Homo sapiens ELAV-like protein 2 (ELAVL2)

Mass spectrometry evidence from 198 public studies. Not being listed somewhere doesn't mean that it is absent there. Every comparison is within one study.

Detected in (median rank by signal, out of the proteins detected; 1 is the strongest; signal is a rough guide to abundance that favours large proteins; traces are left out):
• D283 Med cells | no. 81 of 9600 (1 study)
• KCNR cells | no. 240 of 8700 (1 study)
• Mast97 cells | no. 290 of 8700 (1 study)
• MAST109 cells | no. 290 of 8700 (1 study)
• Merkel cell carcinoma xenograft tumor (Homo sapiens with Mus musculus) | no. 420 of 11000 (1 study)
• SCC61 cells | no. 280 of 3300 (1 study)
• cortical neurons | no. 280 of 2200 (1 study)
• iPSC-derived neurons | no. 510 of 6900 (5 studies, 280 to 780)
• JSQ-3 cells | no. 350 of 3300 (1 study)
• medulloblastoma tumor | no. 810 of 8300 (1 study)
• subplate | no. 280 of 830 (1 study)
• lateral ganglionic eminence | no. 290 of 770 (1 study)
• SQ20B cells | no. 590 of 3200 (1 study)
• MKL-1 cells (Homo sapiens with Merkel cell polyomavirus) | no. 670 of 3900 (1 study)
• cerebellar white matter | no. 340 of 890 (1 study)
• medulloblastoma | no. 990 of 7700 (2 studies, 780 to 1200)
• cerebellar cortex | no. 320 of 790 (1 study)
• iPSC-derived dopaminergic neurons | no. 1100 of 8800 (1 study)
• medial ganglionic eminence | no. 320 of 760 (1 study)
• prefrontal cortex | no. 1100 of 8500 (1 study)
• white matter | no. 1000 of 6900 (1 study)
• induced neurons | no. 950 of 5900 (5 studies, 240 to 1700)
• diffuse intrinsic pontine glioma cells | no. 640 of 2600 (1 study)
• cerebral cortex | no. 800 of 3800 (2 studies, 220 to 1400)
• midbrain organoids | no. 860 of 4400 (2 studies, 260 to 1500)
• striatum | no. 380 of 840 (1 study)
• brain organoids (Homo sapiens with Oropouche virus) | no. 960 of 5200 (1 study)
• spinal cord | no. 380 of 820 (1 study)
• IMR-32 cells | no. 770 of 3200 (1 study)
• PeTa cells | no. 850 of 3700 (1 study)
• iPSC-derived midbrain progenitor cells | no. 1200 of 6700 (1 study)
• occipital cortex | no. 880 of 3800 (1 study)
• dorsal subventricular zone | no. 450 of 770 (1 study)
• iPSC-derived cortical neurons | no. 1300 of 5500 (2 studies, 670 to 1800)
• neurons | no. 1400 of 5800 (1 study)
• iPSC-derived midbrain dopaminergic neurons | no. 1500 of 6800 (2 studies, 1100 to 1900)
• double-positive cells | no. 1500 of 5800 (1 study)
• head and neck squamous cell carcinoma tumor | no. 1800 of 9200 (1 study)
• BE(2)-C cells | no. 1700 of 7400 (1 study)
• cortical organoids | no. 1400 of 4900 (4 studies, 670 to 2800)
• pluripotent stem cells | no. 1500 of 5600 (1 study)
• Flp-In T-REx 293 cells | no. 1800 of 8300 (1 study)
• WaGa cells (Homo sapiens with Merkel cell polyomavirus) | no. 1300 of 4200 (1 study)
• substantia nigra | no. 1500 of 5000 (2 studies, 860 to 2100)
• sensorimotor cortex | no. 1200 of 3200 (1 study)
• frontal cortex | no. 1300 of 3900 (4 studies, 1100 to 2500)
• dorsolateral prefrontal cortex | no. 1200 of 2800 (1 study)
• frontal lobe | no. 1200 of 3000 (1 study)
• stem cell-derived islets | no. 1600 of 4700 (1 study)
• SEM cells | no. 2100 of 8100 (1 study)
• temporal cortex | no. 1700 of 4800 (2 studies, 1400 to 1900)
• parietal cortex | no. 1500 of 3700 (1 study)
• middle temporal gyrus | no. 1400 of 3200 (1 study)
• testis | no. 1100 of 2000 (1 study)
• COR-L24 cells | no. 2300 of 8500 (1 study)
• oocytes | no. 1100 of 1900 (1 study)
• brain | no. 1700 of 4300 (4 studies, 1300 to 2100)
• iPSC-derived neural cells | no. 2300 of 8300 (1 study)
• LUHMES cells | no. 1800 of 4700 (2 studies, 1700 to 1800)
• motor cortex | no. 1500 of 3000 (1 study)
• PC-3 cells | no. 2300 of 7200 (4 studies, 900 to 4000)
• neural progenitor cells | no. 2200 of 6500 (4 studies, 1400 to 4100)
• OVCAR-8 cells | no. 2200 of 6000 (1 study)
• temporal lobe | no. 1700 of 3800 (1 study)
• cerebellum | no. 1800 of 3800 (3 studies, 1200 to 2600)
• EA.hy926 cells | no. 2600 of 7900 (2 studies, 1700 to 3500)
• BT-549 cells | no. 2500 of 7200 (2 studies, 930 to 4100)
• SK-N-BE(2) cells (Homo sapiens with Human alphaherpesvirus 3) | no. 2200 of 5600 (1 study)
• iPSC-derived neuronal cells | no. 2600 of 7600 (1 study)
• SH-SY5Y cells | no. 2600 of 7500 (10 studies, middle half 1900 to 4100)
• NCI-H660 cells | no. 3000 of 9500 (1 study)
• TT cells | no. 2800 of 8100 (1 study)
• NBL-S cells | no. 1900 of 3900 (1 study)
• cerebral organoids | no. 2600 of 6800 (5 studies, 1700 to 4600)
• HEK293T cells | no. 2800 of 7400 (15 studies, middle half 2300 to 3200)
• brainstem organoids | no. 1800 of 3000 (1 study)
• neural stem cells | no. 3000 of 8400 (2 studies, 1000 to 5100)
• pluripotent stem cell-derived neurons | no. 2100 of 4100 (1 study)
• telencephalic organoids | no. 2600 of 5900 (1 study)
• iPSC-derived endothelial cells | no. 2800 of 6700 (1 study)
• 22Rv1 cells | no. 2600 of 5400 (2 studies, 2000 to 3100)
• OECM-1 cells | no. 2900 of 6700 (1 study)
• HEK293 cells | no. 3100 of 7600 (12 studies, middle half 2700 to 4000)
• NLF cells | no. 2100 of 3600 (1 study)
• SK-N-BE(2) cells | no. 3000 of 6600 (2 studies, 2200 to 3700)
• hippocampal graft (Homo sapiens with Mus musculus) | no. 3200 of 7600 (1 study)
• induced pluripotent stem cells | no. 3300 of 7800 (7 studies, 770 to 4700)
• hippocampus | no. 2600 of 4700 (2 studies, 1800 to 3400)
• perirhinal cortex | no. 2700 of 4900 (1 study)
• prostate cancer cells | no. 3000 of 5800 (2 studies, 1100 to 4800)
• HAP1 cells | no. 3300 of 7100 (8 studies, middle half 2700 to 3600)
• entorhinal cortex | no. 2700 of 4800 (1 study)
• endometrium | no. 2500 of 4000 (1 study)
• T-REx-293 cells | no. 3700 of 8900 (1 study)
• N/TERT-1 keratinocytes | no. 3300 of 6900 (1 study)
• colorectal tumor | no. 4100 of 10000 (1 study)
• PANC-1 cells | no. 3600 of 7800 (1 study)
• neuroblastoma cells | no. 2600 of 3800 (1 study)
• iPSC-derived astrocytes (Homo sapiens with JC polyomavirus) | no. 3800 of 7600 (1 study)
• LP-1 cells | no. 3900 of 8100 (1 study)
• CA1 region of hippocampus | no. 3300 of 5300 (1 study)
• MD55A3 cells | no. 3900 of 7700 (1 study)
• Flp-In 293 cells | no. 4000 of 7700 (1 study)
• MelJuSo cells | no. 3800 of 6700 (1 study)
• U2OS cells | no. 4500 of 8800 (2 studies, 4200 to 4800)
• HEK293 Flp-In cells | no. 4500 of 8400 (1 study)
• LGG275 astrocytoma cells | no. 3600 of 5300 (1 study)
• cultured breast cell line | no. 4300 of 6900 (1 study)
• HUVEC | no. 4400 of 7300 (2 studies, 2900 to 5900)
• skin tumor | no. 4200 of 6500 (1 study)
• SW620 cells | no. 4400 of 6800 (3 studies, 3900 to 5000)
• LPS141 cells | no. 5200 of 8200 (1 study)
• osteosarcoma cells | no. 4800 of 7100 (1 study)
• hESC-derived organoids | no. 4900 of 7200 (1 study)
• brain endothelial cells | no. 5300 of 8500 (1 study)
• aortic endothelial cells | no. 5600 of 8600 (1 study)
• MDA-MB-468 cells | no. 6400 of 11000 (1 study)
• liver endothelial cells | no. 5800 of 8400 (1 study)
• cardiac endothelial cells | no. 5800 of 8400 (1 study)

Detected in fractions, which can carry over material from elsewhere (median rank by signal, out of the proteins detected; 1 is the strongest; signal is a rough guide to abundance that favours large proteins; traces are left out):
• substantia nigra pars compacta, neuromelanin granules | no. 140 of 1200 (1 study)
• substantia nigra, neuromelanin granules | no. 190 of 1800 (1 study)
• NCI-H2081 cells, culture medium | no. 190 of 1400 (1 study)
• HEK293T cells, microsomes | no. 1100 of 5600 (1 study)
• cerebral cortex, microvessels | no. 1400 of 6100 (1 study)
• cerebral cortex, synaptoneurosomes | no. 1500 of 5400 (1 study)
• angular gyrus, sarkosyl-insoluble fraction | no. 2000 of 7500 (1 study)

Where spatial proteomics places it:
• nucleus | U2OS cells, NCI-H2009 cells
• high-density nucleosol, including ribosome | U251 cells
• ribosome | iNeurons

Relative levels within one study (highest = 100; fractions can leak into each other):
• BT-549 cells 100, HCC1569 cells 33, HCC70 cells 27, HCC1187 cells 16, down to MCF7 cells 6
• MDA-MB-157 cells 100, SUM149PT cells 13, HCC1143 cells 9, MCF7 cells 6, down to HCC38 cells 4
• BT-549 cells 100, HCC2157 cells 51, SUM185PE cells 31, HCC1599 cells 30, down to MDA-MB-231 cells 15
• cortical neurons 100, neural progenitor cells 7
• COR-L24 cells 100, TT cells 76, KYSE-270 cells 1
• cerebral cortex 100, subplate 78, lateral ganglionic eminence 67, medial ganglionic eminence 66, down to dorsal subventricular zone 45
• SNU-182 cells 100, Huh7 cells 25, PH5CH hepatocytes 14, HLF cells 13, down to HuH-1 cells 6
• SNU-182 cells 100, Huh7 cells 26, PH5CH-LTm cells 19, PH5CH cells 14, down to HuH-1 cells 6
• fractions of HEK293T cells: microsomes 100, whole 43, REEP5-positive ER membrane vesicles 30
• fractions of HEK293T cells: microsomes 100, whole 35, SEC61b-positive ER membrane vesicles 25

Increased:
• adrenocortical tumour vs normal adrenal tissue [adrenal gland tissue from children]: 1.7× (n=32)
• day 25 vs day 0 of differentiation [human cerebral organoids derived from stem cells]: 1.9× (n=4)
• day 43 vs day 0 of differentiation [human cerebral organoids derived from stem cells]: 2.1× (n=4)
• day 70 vs day 0 of differentiation [human cerebral organoids derived from stem cells]: 2.1× (n=4)
• day 120 vs day 0 of differentiation [human cerebral organoids derived from stem cells]: 2.1× (n=4)
• neurons vs neural progenitor cells [cortical neurons differentiated from human induced pluripotent stem cells vs neural progenitor cells differentiated from human induced pluripotent stem cells]: 14× (n=6)
• cortical organoids (IDMA medium) vs undifferentiated iPSCs [10-week cortical organoids differentiated from human induced pluripotent stem cells vs human induced pluripotent stem cells (UCLiOO017-A-1 line)]: 9× (n=3)
• cortical organoids (BrainPhys medium) vs undifferentiated iPSCs [10-week cortical organoids differentiated from human induced pluripotent stem cells vs human induced pluripotent stem cells (UCLiOO017-A-1 line)]: 8.5× (n=3)
• 14 days of differentiation (PBS) vs undifferentiated [human neural stem cells differentiated in culture for 14 days vs human neural stem cells in culture]: 3.7× (n=3)
• Alzheimer's disease (Braak 4-6) vs non-demented controls (Braak 0-3) [frontal cortex tissue homogenates from human donors]: 1.7× (n=30)
• cerebral amyloid angiopathy vs non-demented controls (Braak 0-3) [frontal cortex tissue homogenates from human donors]: 1.5× (n=5)
• Ngn2-induced neurons (18 days) vs hiPSCs [human hiPSC-derived Ngn2-induced neurons vs human hiPSCs]: 13× (n=2)
• differentiation time point 10 vs time point 1 [human iPSC-derived NGN2-induced glutamatergic neurons]: 6.6× (n=2)
• day 4 vs day 0 of neuronal differentiation [H9 human embryonic stem cells differentiating into induced neurons by NGN2 induction]: 4.6× (n=2)
• day 6 vs day 0 of neuronal differentiation [H9 human embryonic stem cells differentiating into induced neurons by NGN2 induction]: 14× (n=2)
• day 8 vs day 0 of neuronal differentiation [H9 human embryonic stem cells differentiating into induced neurons by NGN2 induction]: 21× (n=2)
• day 10 vs day 0 of neuronal differentiation [H9 human embryonic stem cells differentiating into induced neurons by NGN2 induction]: 25× (n=2)
• day 12 vs day 0 of neuronal differentiation [H9 human embryonic stem cells differentiating into induced neurons by NGN2 induction]: 26× (n=2)
• day 7 of neuronal induction vs undifferentiated iPSCs [human iPSC-derived cells carrying doxycycline-inducible NGN2, cultured feeder-free]: 13× (n=3)
• day 14 of neuronal induction vs undifferentiated iPSCs [human iPSC-derived cells carrying doxycycline-inducible NGN2, cultured feeder-free]: 9.9× (n=3)
• iPSC 201B7 vs parental dermal fibroblasts [human induced pluripotent stem cells 201B7 vs human dermal fibroblasts HDF1388 in culture]: quantified only in iPSC (n=3)
• day 3 of neuronal differentiation vs undifferentiated iPSCs [human KOLF2.1J iPSCs differentiated into neurons in culture]: 11× (n=5)
• day 7 of neuronal differentiation vs undifferentiated iPSCs [human KOLF2.1J iPSCs differentiated into neurons in culture]: 24× (n=5)
• day 10 of neuronal differentiation vs undifferentiated iPSCs [human KOLF2.1J iPSCs differentiated into neurons in culture]: 23× (n=5)
• day 14 of neuronal differentiation vs undifferentiated iPSCs [human KOLF2.1J iPSCs differentiated into neurons in culture]: 23× (n=5); this study has 2 more such comparisons
• day 3 vs day 0 of doxycycline-induced NGN3 differentiation [human NGN3-inducible iPSC-derived neurons (NGN3m line) differentiated in culture]: 10× (n=3)
• day 5 vs day 0 of doxycycline-induced NGN3 differentiation [human NGN3-inducible iPSC-derived neurons (NGN3m line) differentiated in culture]: 55× (n=3)
• day 5 vs day 3 of doxycycline-induced NGN3 differentiation [human NGN3-inducible iPSC-derived neurons (NGN3m line) differentiated in culture]: 5.3× (n=3)
• erdafitinib-resistant vs parental [human JMSU1 bladder cancer cells]: 1.6× (n=3)
• chronic BRAF-inhibitor resistant vs parental, both DMSO-treated [human K029A melanoma cells]: 6.1× (n=3)
• differentiation day 2 (48 h) vs proliferating myoblasts (day -1) [immortalized human KM155C25 skeletal muscle satellite cells]: 1.4× (n=3)
• differentiation day 3 (72 h) vs proliferating myoblasts (day -1) [immortalized human KM155C25 skeletal muscle satellite cells]: 1.9× (n=3)
• differentiation day 4 (96 h) vs proliferating myoblasts (day -1) [immortalized human KM155C25 skeletal muscle satellite cells]: 2.1× (n=3)
• day 15 of differentiation vs day 0, wild type [human LUHMES cells differentiated towards neurons in culture]: 8.2× (n=3)
• large cell neuroendocrine carcinoma vs adenocarcinoma [early-stage non-small cell lung cancer tumours]: 5× (n=10)
• transformed M1B26 cells vs MCF10A cells [FACS-sorted green-labelled human M1B26 cells (transformed MCF10A derivative) vs FACS-sorted red-labelled human MCF10A breast epithelial cells]: 1.7× (n=5)
• differentiation time point 10 vs time point 1 [human iPSC-derived patterned motor neurons]: 5.5× (n=2)
• IGF1 supplementation vs none, day 3 of differentiation [primary human myotubes differentiated in culture from skeletal muscle myoblasts in serum-free medium]: 1.7× (n=4)
• IGF1 supplementation vs none, day 8 of differentiation [primary human myotubes differentiated in culture from skeletal muscle myoblasts in serum-free medium]: 1.8× (n=4)
• IGF1 supplementation vs none, day 9 of differentiation [primary human myotubes differentiated in culture from skeletal muscle myoblasts in serum-free medium]: 2× (n=4)
• IGF1 supplementation vs none, day 10 of differentiation [primary human myotubes differentiated in culture from skeletal muscle myoblasts in serum-free medium]: 2.1× (n=4); this study has 2 more such comparisons
• signet ring carcinoma cells vs non-cancerous epithelial cells [laser-microdissected cells from formalin-fixed prostate tissue of a patient with signet ring cell carcinoma]: quantified only in signet ring cells (n=3)
• differentiated vs undifferentiated, wild type [human SH-SY5Y neuroblastoma cells]: 2.1× (n=3)
• retinoic acid then retinoic acid plus TPA in 10% FBS for 6 days vs undifferentiated [human SH-SY5Y neuroblastoma cells]: 1.7× (n=3)
• retinoic acid in 3% FBS for 6 days vs undifferentiated [human SH-SY5Y neuroblastoma cells]: 1.5× (n=3)
• retinoic acid then retinoic acid plus TPA in 3% FBS for 6 days vs undifferentiated [human SH-SY5Y neuroblastoma cells]: 2× (n=3)
• MPP8 knockout vs non-targeting control [human SK-N-BE2 neuroblastoma cells expressing Cas9]: 1.6× (n=3)
• SW620 vs SW480 cells [human SW620 colorectal adenocarcinoma cells vs human SW480 colorectal adenocarcinoma cells]: 1.6× (n=3)

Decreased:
• 22Rv1 prostate cancer cells vs benign RWPE-1 cells, both in MEM [human 22Rv1 prostate cancer cells vs human RWPE-1 benign prostate epithelial cells]: quantified only in RWPE-1 MEM (n=3)
• prototypic OROV BeAn infection vs mock [brain organoids derived from human induced pluripotent stem cells]: 1.7× (n=3)
• miR-34a vs negative control siRNA [human HEK293T cells]: 1.3× (n=5)
• abasic-modified miR-34a vs negative control siRNA [human HEK293T cells]: 1.4× (n=5)
• day 17 of differentiation vs day 0 [human induced pluripotent stem cells differentiated into keratinocytes in culture]: 2.5× (n=5)
• H1N1 (MOI 5, 5 days) vs mock infection [human iPSC-derived (KOLF2.1J) neurons differentiated for 21 days]: 1.7× (n=3)
• HSV-1 (MOI 0.1, 5 days) vs mock infection [human iPSC-derived (KOLF2.1J) neurons differentiated for 21 days]: 2.6× (n=3)
• HSV-1 (MOI 1, 5 days) vs mock infection [human iPSC-derived (KOLF2.1J) neurons differentiated for 21 days]: 2.4× (n=3)
• LNCaP prostate cancer cells vs benign RWPE-1 cells, both in MEM [human LNCaP prostate cancer cells vs human RWPE-1 benign prostate epithelial cells]: 7.2× (n=3)
• PC3 prostate cancer cells vs benign RWPE-1 cells, both in MEM [human PC3 prostate cancer cells vs human RWPE-1 benign prostate epithelial cells]: 1.6× (n=3)
• differentiation for 10 days vs undifferentiated, wild type [human SH-SY5Y neuroblastoma cells]: 2.4× (n=3)
• Nutlin-3a (24 h) vs DMSO, in RFX7 knock-out cells [human U2OS osteosarcoma cells]: 1.6× (n=10)
• TA shRNA knockdown vs no knockdown, both with doxycycline for 9 days [human WaGa Merkel cell carcinoma cells]: 1.5× (n=3)

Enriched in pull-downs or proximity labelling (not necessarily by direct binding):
• LNA phosphorothioate SSO pull-down vs beads alone [streptavidin bead pull-downs from lysates of differentiated human KM571 muscle cells]: 5.9× (n=3)
• 2'MOE phosphorothioate SSO pull-down vs beads alone [streptavidin bead pull-downs from lysates of differentiated human KM571 muscle cells]: 7.2× (n=3)
• tcDNA phosphorothioate SSO pull-down vs beads alone [streptavidin bead pull-downs from lysates of differentiated human KM571 muscle cells]: 8× (n=3)
• tcDNA TSB-C1 pull-down vs beads alone [streptavidin bead pull-downs from lysates of differentiated human KM571 muscle cells]: 7.6× (n=3)
• tcDNA TSB-T3 pull-down vs beads alone [streptavidin bead pull-downs from lysates of differentiated human KM571 muscle cells]: 7.3× (n=3)
• HNRNPU pull-down vs rabbit IgG control [neural cells differentiated for 28 days from human induced pluripotent stem cell-derived neuroepithelial stem cells]: quantified only in Day 28 HNRNPU IP (n=2)
• ADAR1 p110 wild-type bait vs GFP control bait, no interferon [tagged-bait pull-downs from human Flp-In T-REx 293 cells]: quantified only in p110 WT untreated (n=3)
• ADAR1 p150 wild-type bait vs GFP control bait, no interferon [tagged-bait pull-downs from human Flp-In T-REx 293 cells]: quantified only in p150 WT untreated (n=2)
• ADAR1 p110 wild-type bait vs GFP control bait, interferon treated [tagged-bait pull-downs from human Flp-In T-REx 293 cells]: quantified only in p110 WT IFN (n=3)
• ADAR1 p150 wild-type bait vs GFP control bait, interferon treated [tagged-bait pull-downs from human Flp-In T-REx 293 cells]: quantified only in p150 WT IFN (n=3)
• CEP63 pull-down vs no-antibody control, DMSO-treated [centrosome-bait immunoprecipitates from iPSC-derived human neural stem cells (day 15)]: quantified only in CEP63 DMSO (n=4)
• wild-type FUS-eGFP pull-down vs untargeted control pull-down [anti-GFP pull-downs from human iPSC-derived neurons]: 57× (n=3)
• P525L FUS-eGFP pull-down vs untargeted control pull-down [anti-GFP pull-downs from human iPSC-derived neurons]: 36× (n=3)
• anti-HTT antibody pull-down vs anti-GFP antibody pull-down [anti-immunoprecipitates from human iPSC-derived striatal neurons]: 3.1× (n=12)

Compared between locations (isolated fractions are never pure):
• dorsal subventricular zone vs cerebral cortex [formalin-fixed paraffin-embedded mid-gestation human fetal brain tissue (14-16 gestational weeks)]: 2.2× lower (n=6)
• nuclear fraction vs cytoplasmic fraction [Homo sapiens HEK293F cells]: 2.1× higher (n=4)
• microsomes vs cell lysate [human HEK293T cells expressing cleavable epitope-tagged REEP5]: 2.2× higher (n=3)
• microsomes vs cell lysate [human HEK293T cells expressing cleavable epitope-tagged SEC61b]: 2.7× higher (n=3)
• HUVECs vs iPSCs [Homo sapiens]: 2× lower (n=3)
• neurites vs somata, wild-type ZNF804A [Homo sapiens iPSC-derived cortical neurons]: 1.9× lower (n=5)
• CD44-negative GLAST-negative oligodendrocyte-like cells vs CD44-positive GLAST-positive astrocyte-like cells [sorted cells of the IDH1-mutant astrocytoma-derived line LGG275 after growth factor withdrawal]: 2.8× higher (n=3)
• nucleus vs whole cell input [human neural stem cells]: 1.7× higher (n=4)
• hSYN1::dTomato+ neurons vs SOX2::EGFP+ progenitors at day 40 [Homo sapiens]: 2.1× higher (n=3)
• hSYN1::dTomato+ neurons vs SOX2::EGFP+ progenitors at day 90 [Homo sapiens]: 1.3× higher (n=3)
• hSYN1::dTomato+ neurons vs SOX2::EGFP+ progenitors at day 120 [Homo sapiens]: 2.1× higher (n=3)
• spinal cord vs cerebral cortex [formalin-fixed paraffin-embedded mid-gestation human fetal brain tissue (14-16 gestational weeks)]: 1.8× lower (n=6)

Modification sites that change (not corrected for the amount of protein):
• K352 acetylation (Q12926): MS-275 (3 µM, 24 h) vs untreated [human HAP1 cells]: 1.4× higher (n=3)
• S221 phosphorylation (Q12926): hypoxia and glucose deprivation vs normoxia and glucose-replete [human 5637 bladder cancer cells]: 2.6× lower (n=3)
• S221 phosphorylation (Q12926): 4 days vs 0 min of differentiation [human pluripotent stem cells differentiating into cerebral organoids]: 1.5× higher (n=4)
• S221 phosphorylation (Q12926): 8 days vs 0 min of differentiation [human pluripotent stem cells differentiating into cerebral organoids]: 2.6× higher (n=4)